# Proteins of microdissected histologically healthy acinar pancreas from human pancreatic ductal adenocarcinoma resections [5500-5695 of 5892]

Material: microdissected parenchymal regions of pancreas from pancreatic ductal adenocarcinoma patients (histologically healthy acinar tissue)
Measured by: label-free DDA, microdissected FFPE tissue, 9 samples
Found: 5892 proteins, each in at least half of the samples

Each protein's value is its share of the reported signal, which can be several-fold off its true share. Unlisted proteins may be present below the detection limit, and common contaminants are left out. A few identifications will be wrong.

5500. ARL5A (ADP-ribosylation factor-like protein 5A) | 1 ppm, seen in 8 of 9
5501. DPY19L3 (Protein C-mannosyl-transferase DPY19L3) | 1 ppm, seen in 7 of 9
5502. LYRM7 (Complex III assembly factor LYRM7) | 1 ppm, seen in 6 of 9
5503. MICAL3 ([F-actin]-monooxygenase MICAL3) | 1 ppm
5504. SLC1A2 (Excitatory amino acid transporter 2) | 1 ppm, seen in 8 of 9
5505. DCP1A (mRNA-decapping enzyme 1A) | 1 ppm, seen in 7 of 9
5506. MRPL30 (Large ribosomal subunit protein uL30m) | 0.99 ppm, seen in 7 of 9
5507. USP40 (Ubiquitin carboxyl-terminal hydrolase 40) | 0.99 ppm, seen in 7 of 9
5508. CDC34 (Ubiquitin-conjugating enzyme E2 R1) | 0.99 ppm, seen in 6 of 9
5509. PDK4 ([Pyruvate dehydrogenase (acetyl-transferring)] kinase isozyme 4, mitochondrial) | 0.99 ppm, seen in 7 of 9
5510. RRP15 (RRP15-like protein) | 0.99 ppm, seen in 8 of 9
5511. SLPI (Antileukoproteinase) | 0.99 ppm, seen in 8 of 9
5512. REL (Proto-oncogene c-Rel) | 0.99 ppm
5513. AATF (Protein AATF) | 0.99 ppm, seen in 7 of 9
5514. PNKD (Probable thioesterase PNKD) | 0.99 ppm
5515. FA2H (Fatty acid 2-hydroxylase) | 0.98 ppm, seen in 7 of 9
5516. NDEL1 (Nuclear distribution protein nudE-like 1) | 0.98 ppm, seen in 8 of 9
5517. SLC44A4 (Choline transporter-like protein 4) | 0.98 ppm
5518. RBM6 (RNA-binding protein 6) | 0.98 ppm
5519. TNFSF13 (Tumor necrosis factor ligand superfamily member 13) | 0.98 ppm, seen in 5 of 9
5520. HERPUD1 (Homocysteine-responsive endoplasmic reticulum-resident ubiquitin-like domain member 1 protein) | 0.98 ppm, seen in 8 of 9
5521. SAMD4B (Protein Smaug homolog 2) | 0.98 ppm
5522. MAP4K3 (Mitogen-activated protein kinase kinase kinase kinase 3) | 0.98 ppm, seen in 8 of 9
5523. SDC1 (Syndecan-1) | 0.98 ppm, seen in 6 of 9
5524. DYM (Dymeclin) | 0.97 ppm, seen in 5 of 9
5525. CORO2B (Coronin-2B) | 0.97 ppm, seen in 6 of 9
5526. CA9 (Carbonic anhydrase 9) | 0.97 ppm, seen in 8 of 9
5527. UBFD1 (Ubiquitin domain-containing protein UBFD1) | 0.97 ppm, seen in 5 of 9
5528. LRRC20 (Leucine-rich repeat-containing protein 20) | 0.97 ppm
5529. SCP2D1-AS1 (Putative uncharacterized protein SCP2D1-AS1) | 0.96 ppm, seen in 6 of 9
5530. ST7 (Suppressor of tumorigenicity 7 protein) | 0.96 ppm
5531. KYNU (Kynureninase) | 0.96 ppm
5532. CDS1 (Phosphatidate cytidylyltransferase 1) | 0.96 ppm, seen in 6 of 9
5533. HLA-DMA (HLA class II histocompatibility antigen, DM alpha chain) | 0.96 ppm, seen in 6 of 9
5534. DSG4 (Desmoglein-4) | 0.95 ppm, seen in 7 of 9
5535. MRPL53 (Large ribosomal subunit protein mL53) | 0.95 ppm, seen in 7 of 9
5536. NACC1 (Nucleus accumbens-associated protein 1) | 0.95 ppm, seen in 7 of 9
5537. INHBE (Inhibin beta E chain) | 0.95 ppm
5538. SLC16A7 (Monocarboxylate transporter 2) | 0.94 ppm
5539. PRR15 (Proline-rich protein 15) | 0.94 ppm, seen in 6 of 9
5540. WDR55 (WD repeat-containing protein 55) | 0.94 ppm, seen in 8 of 9
5541. FBXO4 (F-box only protein 4) | 0.94 ppm, seen in 8 of 9
5542. POLR3A (DNA-directed RNA polymerase III subunit RPC1) | 0.94 ppm, seen in 8 of 9
5543. SAMD9L (Sterile alpha motif domain-containing protein 9-like) | 0.93 ppm, seen in 7 of 9
5544. CYRIA (CYFIP-related Rac1 interactor A) | 0.93 ppm, seen in 7 of 9
5545. GDAP2 (Ganglioside-induced differentiation-associated protein 2) | 0.93 ppm
5546. EFHD1 (EF-hand domain-containing protein D1) | 0.93 ppm, seen in 8 of 9
5547. MTIF3 (Translation initiation factor IF-3, mitochondrial) | 0.93 ppm, seen in 6 of 9
5548. KHDRBS3 (KH domain-containing, RNA-binding, signal transduction-associated protein 3) | 0.93 ppm, seen in 7 of 9
5549. ADAP1 (Arf-GAP with dual PH domain-containing protein 1) | 0.93 ppm, seen in 8 of 9
5550. SLC15A4 (Solute carrier family 15 member 4) | 0.93 ppm, seen in 6 of 9
5551. SP3 (Transcription factor Sp3) | 0.93 ppm, seen in 8 of 9
5552. PARVG (Gamma-parvin) | 0.93 ppm, seen in 6 of 9
5553. FAM241B (Protein FAM241B) | 0.92 ppm, seen in 8 of 9
5554. ENTPD3 (Ectonucleoside triphosphate diphosphohydrolase 3) | 0.92 ppm, seen in 8 of 9
5555. CD38 (ADP-ribosyl cyclase/cyclic ADP-ribose hydrolase 1) | 0.91 ppm, seen in 8 of 9
5556. ST6GALNAC1 (Alpha-N-acetylgalactosaminide alpha-2,6-sialyltransferase 1) | 0.91 ppm, seen in 7 of 9
5557. IRF3 (Interferon regulatory factor 3) | 0.91 ppm, seen in 8 of 9
5558. CDKN1B (Cyclin-dependent kinase inhibitor 1B) | 0.9 ppm, seen in 8 of 9
5559. CFL2 (Cofilin-2) | 0.9 ppm, seen in 6 of 9
5560. CPXM2 (Inactive carboxypeptidase-like protein X2) | 0.9 ppm, seen in 8 of 9
5561. ABHD17B (Alpha/beta hydrolase domain-containing protein 17B) | 0.9 ppm, seen in 7 of 9
5562. CNOT7 (CCR4-NOT transcription complex subunit 7) | 0.9 ppm, seen in 5 of 9
5563. RABGAP1L (Rab GTPase-activating protein 1-like) | 0.89 ppm
5564. ACACB (Acetyl-CoA carboxylase 2) | 0.89 ppm
5565. MGAM2 (Probable maltase-glucoamylase 2) | 0.89 ppm, seen in 7 of 9
5566. ADGRA2 (Adhesion G protein-coupled receptor A2) | 0.89 ppm, seen in 7 of 9
5567. CAV2 (Caveolin-2) | 0.89 ppm
5568. ANKZF1 (tRNA endonuclease ANKZF1) | 0.88 ppm
5569. C6orf132 (Uncharacterized protein C6orf132) | 0.88 ppm, seen in 8 of 9
5570. CRABP1 (Cellular retinoic acid-binding protein 1) | 0.88 ppm, seen in 6 of 9
5571. LIPE (Hormone-sensitive lipase) | 0.88 ppm, seen in 5 of 9
5572. ITPKC (Inositol-trisphosphate 3-kinase C) | 0.88 ppm, seen in 7 of 9
5573. GSTM5 (Glutathione S-transferase Mu 5) | 0.88 ppm, seen in 6 of 9
5574. ZFAND1 (AN1-type zinc finger protein 1) | 0.87 ppm
5575. ZNF503 (Zinc finger protein 503) | 0.87 ppm, seen in 8 of 9
5576. ANK1 (Ankyrin-1) | 0.87 ppm, seen in 6 of 9
5577. BABAM1 (BRISC and BRCA1-A complex member 1) | 0.86 ppm
5578. CRMP1 (Dihydropyrimidinase-related protein 1) | 0.86 ppm, seen in 8 of 9
5579. DDX41 (Probable ATP-dependent RNA helicase DDX41) | 0.86 ppm, seen in 7 of 9
5580. WDR7 (WD repeat-containing protein 7) | 0.86 ppm, seen in 8 of 9
5581. CASKIN2 (Caskin-2) | 0.86 ppm, seen in 8 of 9
5582. TAF6 (Transcription initiation factor TFIID subunit 6) | 0.86 ppm, seen in 8 of 9
5583. FASTKD2 (FAST kinase domain-containing protein 2, mitochondrial) | 0.86 ppm, seen in 6 of 9
5584. PLXNC1 (Plexin-C1) | 0.85 ppm, seen in 7 of 9
5585. ZC3H7B (Zinc finger CCCH domain-containing protein 7B) | 0.84 ppm
5586. SNIP1 (Smad nuclear-interacting protein 1) | 0.84 ppm, seen in 8 of 9
5587. MMP23B (Matrix metalloproteinase-23) | 0.84 ppm, seen in 8 of 9
5588. AGAP1 (Arf-GAP with GTPase, ANK repeat and PH domain-containing protein 1) | 0.84 ppm, seen in 7 of 9
5589. DOCK10 (Dedicator of cytokinesis protein 10) | 0.84 ppm, seen in 8 of 9
5590. PHKG2 (Phosphorylase b kinase gamma catalytic chain, liver/testis isoform) | 0.84 ppm, seen in 6 of 9
5591. MRM1 (rRNA methyltransferase 1, mitochondrial) | 0.83 ppm, seen in 8 of 9
5592. CYP2C18 (Cytochrome P450 2C18) | 0.83 ppm, seen in 7 of 9
5593. ARPP19 (cAMP-regulated phosphoprotein 19) | 0.83 ppm, seen in 5 of 9
5594. DTNB (Dystrobrevin beta) | 0.83 ppm, seen in 6 of 9
5595. ARHGAP35 (Rho GTPase-activating protein 35) | 0.83 ppm
5596. CPN1 (Carboxypeptidase N catalytic chain) | 0.83 ppm, seen in 6 of 9
5597. B4GALT4 (Beta-1,4-galactosyltransferase 4) | 0.82 ppm
5598. PUM2 (Pumilio homolog 2) | 0.82 ppm, seen in 8 of 9
5599. EEF2K (Eukaryotic elongation factor 2 kinase) | 0.82 ppm, seen in 6 of 9
5600. MYORG (Myogenesis-regulating glycosidase) | 0.82 ppm, seen in 7 of 9
5601. CXXC1 (CXXC-type zinc finger protein 1) | 0.82 ppm
5602. PRORP (Mitochondrial ribonuclease P catalytic subunit) | 0.81 ppm, seen in 7 of 9
5603. HSBP1 (Heat shock factor-binding protein 1) | 0.81 ppm, seen in 7 of 9
5604. BRD1 (Bromodomain-containing protein 1) | 0.81 ppm, seen in 8 of 9
5605. RFLNA (Refilin-A) | 0.8 ppm, seen in 8 of 9
5606. PLA2G15 (Lysosomal phospholipase A and acyltransferase) | 0.8 ppm, seen in 7 of 9
5607. ARHGAP32 (Rho GTPase-activating protein 32) | 0.79 ppm, seen in 7 of 9
5608. P0DOX6 (Immunoglobulin mu heavy chain) | 0.79 ppm, seen in 6 of 9
5609. SRGAP2 (SLIT-ROBO Rho GTPase-activating protein 2) | 0.79 ppm, seen in 6 of 9
5610. INPP5F (Phosphatidylinositide phosphatase SAC2) | 0.79 ppm, seen in 5 of 9
5611. PDRG1 (p53 and DNA damage-regulated protein 1) | 0.79 ppm, seen in 6 of 9
5612. PLXNB1 (Plexin-B1) | 0.79 ppm, seen in 7 of 9
5613. CLIC6 (Chloride intracellular channel protein 6) | 0.79 ppm, seen in 8 of 9
5614. BAZ2A (Bromodomain adjacent to zinc finger domain protein 2A) | 0.78 ppm, seen in 6 of 9
5615. IFI44 (Interferon-induced protein 44) | 0.78 ppm, seen in 7 of 9
5616. SARM1 (NAD(+) hydrolase SARM1) | 0.78 ppm, seen in 7 of 9
5617. RTF2 (Replication termination factor 2) | 0.77 ppm, seen in 7 of 9
5618. SLC7A1 (High affinity cationic amino acid transporter 1) | 0.77 ppm, seen in 7 of 9
5619. PARL (Presenilin-associated rhomboid-like protein, mitochondrial) | 0.77 ppm, seen in 6 of 9
5620. PAPPA (Pappalysin-1) | 0.77 ppm, seen in 8 of 9
5621. SMARCA1 (SWI/SNF-related matrix-associated actin-dependent regulator of chromatin subfamily A member 1) | 0.77 ppm, seen in 7 of 9
5622. ATG2B (Autophagy-related protein 2 homolog B) | 0.77 ppm, seen in 7 of 9
5623. RUFY3 (Protein RUFY3) | 0.77 ppm, seen in 7 of 9
5624. TTC9 (Tetratricopeptide repeat protein 9A) | 0.76 ppm, seen in 5 of 9
5625. GZMK (Granzyme K) | 0.76 ppm, seen in 6 of 9
5626. PCDH7 (Protocadherin-7) | 0.76 ppm, seen in 5 of 9
5627. PRKCB (Protein kinase C beta type) | 0.76 ppm, seen in 6 of 9
5628. KIN (DNA/RNA-binding protein KIN17) | 0.76 ppm, seen in 7 of 9
5629. MRPS24 (Small ribosomal subunit protein uS3m) | 0.76 ppm, seen in 6 of 9
5630. EEPD1 (Endonuclease/exonuclease/phosphatase family domain-containing protein 1) | 0.76 ppm, seen in 8 of 9
5631. MTMR6 (Phosphatidylinositol-3,5-bisphosphate 3-phosphatase MTMR6) | 0.76 ppm, seen in 6 of 9
5632. DNA2 (DNA replication ATP-dependent helicase/nuclease DNA2) | 0.76 ppm, seen in 7 of 9
5633. SDCBP2 (Syntenin-2) | 0.75 ppm, seen in 5 of 9
5634. OMD (Osteomodulin) | 0.75 ppm, seen in 8 of 9
5635. N4BP1 (NEDD4-binding protein 1) | 0.75 ppm, seen in 8 of 9
5636. CALCOCO2 (Calcium-binding and coiled-coil domain-containing protein 2) | 0.75 ppm, seen in 6 of 9
5637. SMG8 (Nonsense-mediated mRNA decay factor SMG8) | 0.75 ppm, seen in 7 of 9
5638. PHKA1 (Phosphorylase b kinase regulatory subunit alpha, skeletal muscle isoform) | 0.75 ppm
5639. CRLF3 (Cytokine receptor-like factor 3) | 0.75 ppm, seen in 8 of 9
5640. RABL2B (Rab-like protein 2B) | 0.74 ppm, seen in 7 of 9
5641. CBL (E3 ubiquitin-protein ligase CBL) | 0.74 ppm, seen in 5 of 9
5642. KAT7 (Histone acetyltransferase KAT7) | 0.74 ppm
5643. PHC2 (Polyhomeotic-like protein 2) | 0.74 ppm, seen in 7 of 9
5644. TFB2M (Dimethyladenosine transferase 2, mitochondrial) | 0.74 ppm, seen in 7 of 9
5645. OTUD7B (OTU domain-containing protein 7B) | 0.73 ppm, seen in 8 of 9
5646. SLC35E1 (Solute carrier family 35 member E1) | 0.73 ppm
5647. FMNL3 (Formin-like protein 3) | 0.73 ppm, seen in 5 of 9
5648. AAMP (Angio-associated migratory cell protein) | 0.73 ppm, seen in 5 of 9
5649. ZNF687 (Zinc finger protein 687) | 0.72 ppm, seen in 6 of 9
5650. SLC25A35 (Solute carrier family 25 member 35) | 0.72 ppm, seen in 7 of 9
5651. FAM120C (Constitutive coactivator of PPAR-gamma-like protein 2) | 0.72 ppm, seen in 7 of 9
5652. ACOT8 (Acyl-coenzyme A thioesterase 8) | 0.72 ppm, seen in 7 of 9
5653. RBSN (Rabenosyn-5) | 0.72 ppm, seen in 5 of 9
5654. TGFB2 (Transforming growth factor beta-2 proprotein) | 0.72 ppm, seen in 8 of 9
5655. CENPB (Major centromere autoantigen B) | 0.72 ppm, seen in 5 of 9
5656. RBM7 (RNA-binding protein 7) | 0.71 ppm, seen in 7 of 9
5657. GAS2 (Growth arrest-specific protein 2) | 0.7 ppm, seen in 6 of 9
5658. TMSB10 (Thymosin beta-10) | 0.7 ppm, seen in 7 of 9
5659. FCGR3A (Low affinity immunoglobulin gamma Fc region receptor III-A) | 0.7 ppm, seen in 6 of 9
5660. TRIM16 (Tripartite motif-containing protein 16) | 0.7 ppm
5661. AKT3 (RAC-gamma serine/threonine-protein kinase) | 0.7 ppm, seen in 8 of 9
5662. GPN1 (GPN-loop GTPase 1) | 0.7 ppm
5663. ZHX2 (Zinc fingers and homeoboxes protein 2) | 0.69 ppm, seen in 6 of 9
5664. USP19 (Ubiquitin carboxyl-terminal hydrolase 19) | 0.69 ppm, seen in 5 of 9
5665. IGLV3-19 (Immunoglobulin lambda variable 3-19) | 0.68 ppm, seen in 8 of 9
5666. POU2F1 (POU domain, class 2, transcription factor 1) | 0.68 ppm, seen in 7 of 9
5667. RGP1 (RAB6A-GEF complex partner protein 2) | 0.68 ppm, seen in 8 of 9
5668. VPS8 (Vacuolar protein sorting-associated protein 8 homolog) | 0.68 ppm, seen in 8 of 9
5669. CTSF (Cathepsin F) | 0.68 ppm, seen in 6 of 9
5670. NUDT16L1 (Tudor-interacting repair regulator protein) | 0.67 ppm, seen in 7 of 9
5671. AFAP1 (Actin filament-associated protein 1) | 0.67 ppm, seen in 8 of 9
5672. AQP5 (Aquaporin-5) | 0.67 ppm, seen in 5 of 9
5673. IRAK3 (Interleukin-1 receptor-associated kinase 3) | 0.67 ppm, seen in 6 of 9
5674. GBP5 (Guanylate-binding protein 5) | 0.66 ppm, seen in 7 of 9
5675. HLA-DQA1 (HLA class II histocompatibility antigen, DQ alpha 1 chain) | 0.66 ppm, seen in 5 of 9
5676. OBSL1 (Obscurin-like protein 1) | 0.66 ppm, seen in 8 of 9
5677. CDC27 (Cell division cycle protein 27 homolog) | 0.66 ppm, seen in 8 of 9
5678. METTL15 (12S rRNA N(4)-cytidine methyltransferase METTL15) | 0.66 ppm, seen in 6 of 9
5679. ARHGAP21 (Rho GTPase-activating protein 21) | 0.66 ppm, seen in 7 of 9
5680. SDE2 (Splicing regulator SDE2) | 0.66 ppm
5681. ORC3 (Origin recognition complex subunit 3) | 0.65 ppm, seen in 8 of 9
5682. CRLF1 (Cytokine receptor-like factor 1) | 0.65 ppm, seen in 5 of 9
5683. REXO4 (RNA exonuclease 4) | 0.65 ppm, seen in 6 of 9
5684. TBC1D10C (Carabin) | 0.65 ppm, seen in 6 of 9
5685. ABCB1 (ATP-dependent translocase ABCB1) | 0.64 ppm, seen in 6 of 9
5686. SERPINA7 (Thyroxine-binding globulin) | 0.64 ppm, seen in 7 of 9
5687. AIFM2 (Ferroptosis suppressor protein 1) | 0.64 ppm, seen in 6 of 9
5688. RBM19 (Probable RNA-binding protein 19) | 0.64 ppm, seen in 5 of 9
5689. HEATR5A (HEAT repeat-containing protein 5A) | 0.64 ppm, seen in 8 of 9
5690. DICER1 (Endoribonuclease Dicer) | 0.64 ppm, seen in 6 of 9
5691. TNFAIP8L2 (Tumor necrosis factor alpha-induced protein 8-like protein 2) | 0.63 ppm, seen in 6 of 9
5692. IGHV1-46 (Immunoglobulin heavy variable 1-46) | 0.63 ppm, seen in 6 of 9
5693. KLHL22 (Kelch-like protein 22) | 0.63 ppm, seen in 6 of 9
5694. BLM (RecQ-like DNA helicase BLM) | 0.63 ppm, seen in 6 of 9
5695. HMCES (Abasic site processing protein HMCES) | 0.63 ppm, seen in 7 of 9